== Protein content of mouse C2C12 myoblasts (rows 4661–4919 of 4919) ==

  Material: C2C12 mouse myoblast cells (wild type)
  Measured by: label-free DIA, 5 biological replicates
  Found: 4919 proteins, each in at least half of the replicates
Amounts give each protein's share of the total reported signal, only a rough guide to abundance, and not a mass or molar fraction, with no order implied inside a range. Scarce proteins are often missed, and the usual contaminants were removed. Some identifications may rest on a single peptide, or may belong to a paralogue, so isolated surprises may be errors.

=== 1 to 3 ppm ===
  Uncharacterized protein C19orf47 homolog (2310022A10Rik)
  1-acylglycerol-3-phosphate O-acyltransferase ABHD5 (Abhd5)
  Acyl-CoA dehydrogenase family member 10 (Acad10)
  Actin-related protein 8 (Actr8)
  Aryl hydrocarbon receptor (Ahr)
  CD166 antigen (Alcam)
  S-adenosylmethionine decarboxylase proenzyme 2 (Amd2/Amd1)
  Anthrax toxin receptor 1 (Antxr1)
  AP-5 complex subunit zeta-1 (Ap5z1)
  Rho GTPase-activating protein 31 (Arhgap31)
  ADP-ribosylation factor-like protein 6-interacting protein 4 (Arl6ip4)
  Armadillo-like helical domain-containing protein 3 (Armh3)
  Histone chaperone ASF1B (Asf1b)
  Cyclic AMP-dependent transcription factor ATF-2 (Atf2)
  Beta-1,4 N-acetylgalactosaminyltransferase 1 (B4galnt1)
  Bone morphogenetic protein receptor type-2 (Bmpr2)
  BTB/POZ domain-containing protein 1 (Btbd1)
  Caspase activity and apoptosis inhibitor 1 (Caap1)
  Coiled-coil domain-containing protein 12 (Ccdc12)
  Coiled-coil domain-containing protein 8 homolog (Ccdc8)
  Cyclin-L1 (Ccnl1)
  CD276 antigen (Cd276)
  Tumor necrosis factor receptor superfamily member 5 (Cd40)
  Hsp90 co-chaperone Cdc37-like 1 (Cdc37l1)
  Choline/ethanolaminephosphotransferase 1 (Cept1)
  Serine/threonine-protein kinase Chk1 (Chek1)
  Chitinase domain-containing protein 1 (Chid1)
  Chromosome transmission fidelity protein 18 homolog (Chtf18)
  Chromosome transmission fidelity protein 8 homolog (Chtf8)
  Protein CLEC16A (Clec16a)
  Lipid scramblase CLPTM1L (Clptm1l)
  CCR4-NOT transcription complex subunit 6-like (Cnot6l)
  2',3'-cyclic-nucleotide 3'-phosphodiesterase (Cnp)
  Atypical kinase COQ8B, mitochondrial (Coq8b)
  Cytoplasmic polyadenylation element-binding protein 4 (Cpeb4)
  DNA-directed RNA polymerase III subunit RPC9 (Crcp)
  CREB-regulated transcription coactivator 2 (Crtc2)
  Chondroitin sulfate N-acetylgalactosaminyltransferase 1 (Csgalnact1)
  Cystatin E/M (Cst6)
  Transcriptional repressor CTCF (Ctcf)
  Cystathionine gamma-lyase (Cth)
  Cytoplasmic tRNA 2-thiolation protein 1 (Ctu1)
  CUE domain-containing protein 1 (Cuedc1)
  Protein CUSTOS (Custos)
  Cytoplasmic FMR1-interacting protein 2 (Cyfip2)
  DCN1-like protein 3 (Dcun1d3)
  Probable ATP-dependent RNA helicase DDX59 (Ddx59)
  Derlin-2 (Derl2)
  Deoxyguanosine kinase, mitochondrial (Dguok)
  ATP-dependent RNA helicase DHX8 (Dhx8)
  Endoribonuclease Dicer (Dicer1)
  Protein DOP1B (Dop1b)
  Kinetochore-associated protein DSN1 homolog (Dsn1)
  Dystrobrevin alpha (Dtna)
  Probable E3 ubiquitin-protein ligase DTX2 (Dtx2)
  Dynactin associated protein (Dynap)
  Nondiscriminating glutamyl-tRNA synthetase EARS2, mitochondrial (Ears2)
  Protein-lysine N-methyltransferase EEF2KMT (Eef2kmt)
  Histone-lysine N-methyltransferase EHMT1 (Ehmt1)
  Euchromatic histone lysine N-methyltransferase 2 (Ehmt2)
  Bis(5'-adenosyl)-triphosphatase enpp4 (Enpp4)
  Ectopic P granules protein 5 homolog (Epg5)
  ERO1-like protein beta (Ero1b)
  Electron transfer flavoprotein regulatory factor 1 (Etfrf1)
  Ecotropic viral integration site 5 protein (Evi5)
  Exostosin-like 2 (Extl2)
  Oxaloacetate tautomerase Fahd2a, mitochondrial (Fahd2a)
  Protein FAM118A (Fam118a)
  Protein FAM76A (Fam76a)
  FGFR1 oncogene partner 2 homolog (Fgfr1op2)
  Peptidyl-prolyl cis-trans isomerase FKBP14 (Fkbp14)
  Fos-related antigen 2 (Fosl2)
  FAD-dependent oxidoreductase domain-containing protein 1 (Foxred1)
  Neuromodulin (Gap43)
  Gem-associated protein 7 (Gemin7)
  Guided entry of tail-anchored proteins factor 1 (Get1)
  DNA replication complex GINS protein PSF1 (Gins1)
  Glycerol-3-phosphate acyltransferase 1, mitochondrial (Gpam)
  Glycerol-3-phosphate acyltransferase 4 (Gpat4)
  G patch domain-containing protein 8 (Gpatch8)
  Glycerophosphocholine phosphodiesterase GPCPD1 (Gpcpd1)
  GPN-loop GTPase 1 (Gpn1)
  Glycophorin-C (Gypc)
  3'-5' exoribonuclease HELZ2 (Helz2)
  Homocysteine-responsive endoplasmic reticulum-resident ubiquitin-like domain member 1 protein (Herpud1)
  Immunoglobulin superfamily member 3 (Igsf3)
  SOSS complex subunit C (Inip)
  Interferon-stimulated 20 kDa exonuclease-like 2 (Isg20l2)
  DNA/RNA-binding protein KIN17 (Kin)
  Kelch domain-containing protein 2 (Klhdc2)
  Krev interaction trapped protein 1 (Krit1)
  Keratin, type II cytoskeletal 8 (Krt8)
  Low density lipoprotein receptor adapter protein 1 (Ldlrap1)
  Leukocyte receptor cluster (LRC) member 8 (Leng8)
  LIM domain-containing protein 2 (Limd2)
  Hormone-sensitive lipase (Lipe)
  Leucine-rich repeat and calponin homology domain-containing protein 4 (Lrch4)
  LYR motif-containing protein 9 (Lyrm9)
  Endoplasmic reticulum mannosyl-oligosaccharide 1,2-alpha-mannosidase (Man1b1)
  Protein MANBAL (Manbal)
  Mitogen-activated protein kinase kinase kinase 7 (Map3k7)
  non-specific serine/threonine protein kinase (Map4k4)
  Methionine--tRNA ligase, mitochondrial (Mars2)
  Mediator of RNA polymerase II transcription subunit 12 (Med12)
  Mediator of RNA polymerase II transcription subunit 7 (Med7)
  Mediator of RNA polymerase II transcription subunit 9 (Med9)
  MICAL-like protein 1 (Micall1)
  Mitotic deacetylase associated SANT domain protein (Mideas)
  Ubiquitin carboxyl-terminal hydrolase MINDY-2 (Mindy2)
  Mitochondrial inner membrane protein Mpv17 (Mpv17)
  Mpv17-like protein 2 (Mpv17l2)
  MRG/MORF4L-binding protein (Mrgbp)
  Myotubularin-related protein 10 (Mtmr10)
  Myosin light chain kinase 2, skeletal/cardiac muscle (Mylk2)
  Nck-associated protein 5-like (Nckap5l)
  NADH dehydrogenase [ubiquinone] 1 alpha subcomplex assembly factor 4 (Ndufaf4)
  Serine/threonine-protein kinase Nek6 (Nek6)
  Nucleolus and neural progenitor protein (Nepro)
  Merlin (Nf2)
  Protein NipSnap homolog 1 (Nipsnap1)
  NF-kappa-B inhibitor-interacting Ras-like protein 2 (Nkiras2)
  Nephronectin (Npnt)
  Neuronal pentraxin-1 (Nptx1)
  Histone-lysine N-methyltransferase NSD3 (Nsd3)
  28S rRNA (cytosine-C(5))-methyltransferase (Nsun5)
  Nucleolar and spindle-associated protein 1 (Nusap1)
  Olfactory receptor 960 (Or10d4b)
  Oxysterol-binding protein-related protein 5 (Osbpl5)
  Poly [ADP-ribose] polymerase 2 (Parp2)
  Retrotransposon-derived protein PEG10 (Peg10)
  Period circadian protein homolog 2 (Per2)
  6-phosphofructo-2-kinase/fructose-2,6-bisphosphatase 2 (Pfkfb2)
  Phosphatidylinositol 4,5-bisphosphate 3-kinase catalytic subunit alpha isoform (Pik3ca)
  E3 ubiquitin-protein ligase Praja-2 (Pja2)
  Plakophilin-2 (Pkp2)
  Plakophilin-4 (Pkp4)
  Lysosomal phospholipase A and acyltransferase (Pla2g15)
  Pleckstrin homology domain-containing family A member 1 (Plekha1)
  Pleckstrin homology domain-containing family G member 2 (Plekhg2)
  Polyamine-modulated factor 1 (Pmf1)
  PMS1 homolog 1, mismatch repair system component (Pms1)
  DNA-directed RNA polymerase III subunit RPC6 (Polr3f)
  Tyrosine-protein phosphatase non-receptor type 14 (Ptpn14)
  Protein preY, mitochondrial (Pyurf)
  UPF0711 protein C18orf21 homolog (Q5XFZ0)
  Rap guanine nucleotide exchange factor (GEF) 1 (Rapgef1)
  RAS protein activator like 2 (Rasal2)
  E3 ubiquitin-protein ligase RBBP6 (Rbbp6)
  Retinoblastoma-like protein 1 (Rbl1)
  RNA-binding motif protein, X-linked 2 (Rbmx2)
  Required for excision 1-B domain-containing protein (Rex1bd)
  E3 ubiquitin-protein ligase RMND5A (Rmnd5a)
  E3 ubiquitin-protein ligase RNF126 (Rnf126)
  Ribosomal RNA processing protein 36 homolog (Rrp36)
  Remodeling and spacing factor 1 (Rsf1)
  Replication termination factor 2 (Rtf2)
  Suppressor APC domain-containing protein 2 (Sapcd2)
  Protein SDA1 homolog (Sdad1)
  Signal peptidase complex catalytic subunit SEC11C (Sec11c)
  Signal-induced proliferation-associated 1-like protein 3 (Sipa1l3)
  NAD-dependent protein deacylase sirtuin-5, mitochondrial (Sirt5)
  Proton-coupled zinc antiporter SLC30A9, mitochondrial (Slc30a9)
  Acetyl-coenzyme A transporter 1 (Slc33a1)
  Electrogenic sodium bicarbonate cotransporter 1 (Slc4a4)
  Sorbin and SH3 domain containing 1 (Sorbs1)
  Transcription factor SOX-9 (Sox9)
  Transcription factor Sp1 (Sp1)
  Spermatogenic leucine zipper protein 1 (Spz1)
  Serum response factor-binding protein 1 (Srfbp1)
  Translocon-associated protein subunit beta (Ssr2)
  StAR-related lipid transfer protein 5 (Stard5)
  Rho GTPase-activating protein SYDE1 (Syde1)
  Tyrosine-protein kinase SYK (Syk)
  Synaptopodin-2 (Synpo2)
  Transcription initiation factor TFIID subunit 1 (Taf1)
  Transcription initiation factor TFIID subunit 10 (Taf10)
  Transcription initiation factor TFIID subunit 6 (Taf6)
  tRNA (guanosine(18)-2'-O)-methyltransferase TARBP1 (Tarbp1)
  TRPM8 channel-associated factor 1 (Tcaf1)
  Transcription factor 4 (Tcf4)
  Complex I assembly factor TMEM126B, mitochondrial (Tmem126b)
  Transmembrane protein 186 (Tmem186)
  Sigma intracellular receptor 2 (Tmem97)
  Activated CDC42 kinase 1 (Tnk2)
  TNF receptor-associated factor 5 (Traf5)
  Trafficking protein particle complex subunit 6A (Trappc6a)
  tRNA methyltransferase 10 homolog A (Trmt10a)
  TSC22 domain family, member 1 (Tsc22d1)
  Tetratricopeptide repeat protein 38 (Ttc38)
  Tetratricopeptide repeat protein 5 (Ttc5)
  Dual specificity protein kinase TTK (Ttk)
  Alpha-tocopherol transfer protein-like (Ttpal)
  Twisted gastrulation protein homolog 1 (Twsg1)
  Thioredoxin domain-containing protein 15 (Txndc15)
  Thioredoxin reductase 3 (Txnrd3)
  Ubiquitin-associated domain-containing protein 1 (Ubac1)
  Unconventional prefoldin RPB5 interactor (Uri1)
  Vesicle transport protein USE1 (Use1)
  Ubiquitin carboxyl-terminal hydrolase 34 (Usp34)
  Ubiquitin carboxyl-terminal hydrolase 48 (Usp48)
  Vomeronasal type-1 receptor (Vmn1r73)
  WD repeat-containing protein 47 (Wdr47)
  Integrator complex assembly factor WDR73 (Wdr73)
  Exportin-6 (Xpo6)
  Protein YIF1A (Yif1a)
  YTH domain-containing protein 1 (Ythdc1)
  Zinc finger and BTB domain-containing protein 7A (Zbtb7a)
  Palmitoyltransferase ZDHHC21 (Zdhhc21)
  AN1-type zinc finger protein 5 (Zfand5)
  Zinc finger, MYND-type containing 8 (Zmynd8)

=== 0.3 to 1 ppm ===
  RIKEN cDNA 2310061I04 gene (2310061I04Rik)
  AKT-interacting protein (Aktip)
  Protein angel homolog 2 (Angel2)
  Cell adhesion molecule 1 (Cadm1)
  Calmodulin-regulated spectrin-associated protein 2 (Camsap2)
  Codanin-1 (Cdan1)
  Nuclear envelope phosphatase-regulatory subunit 1 (Cnep1r1)
  Collagen alpha-1(VI) chain (Col6a1)
  Complexin-2 (Cplx2)
  Death domain-containing protein CRADD (Cradd)
  D-aminoacyl-tRNA deacylase 1 (Dtd1)
  RNA polymerase II elongation factor ELL (Ell)
  Receptor tyrosine-protein kinase erbB-2 (Erbb2)
  Histone-lysine N-methyltransferase EZH2 (Ezh2)
  Protein FAM83H (Fam83h)
  F-box only protein 28 (Fbxo28)
  Fibronectin type III domain containing 1 (Fndc1)
  Flap endonuclease GEN homolog 1 (Gen1)
  RAB6-interacting golgin (Gorab)
  Protein GPR107 (Gpr107)
  Protein GPR108 (Gpr108)
  E3 ubiquitin-protein ligase HACE1 (Hace1)
  INO80 complex subunit B (Ino80b)
  ER lumen protein-retaining receptor 2 (Kdelr2)
  Laminin subunit alpha-2 (Lama2)
  tRNA wybutosine-synthesizing protein 4 (Lcmt2)
  U6 snRNA-associated Sm-like protein LSm5 (Lsm5)
  ADP-ribose glycohydrolase MACROD1 (Macrod1)
  Mannosyl-oligosaccharide 1,2-alpha-mannosidase IA (Man1a1)
  Microspherule protein 1 (Mcrs1)
  Condensin-2 complex subunit D3 (Ncapd3)
  Nuclear transcription factor, X-box binding-like 1 (Nfxl1)
  5-oxoprolinase (Oplah)
  cAMP-dependent protein kinase inhibitor alpha (Pkia)
  Prostacyclin receptor (Ptgir)
  Protein S100-A1 (S100a1)
  Sentrin-specific protease 7 (Senp7)
  Zinc transporter ZIP6 (Slc39a6)
  StAR-related lipid transfer protein 4 (Stard4)
  TBC1 domain family member 24 (Tbc1d24)
  Telomere length regulation protein TEL2 homolog (Telo2)
  Hamartin (Tsc1)
  YY1-associated factor 2 (Yaf2)
  Zinc finger protein 512 (Znf512)

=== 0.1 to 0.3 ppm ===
  Predicted gene, 57885 (A0A9L6KDR4)
  Beta-glucuronidase (Gusb)
  MCG1034862 (Pigbos1)
  Tripartite motif-containing protein 66 (Trim66)

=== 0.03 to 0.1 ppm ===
  Intraflagellar transport protein 80 homolog (Ift80)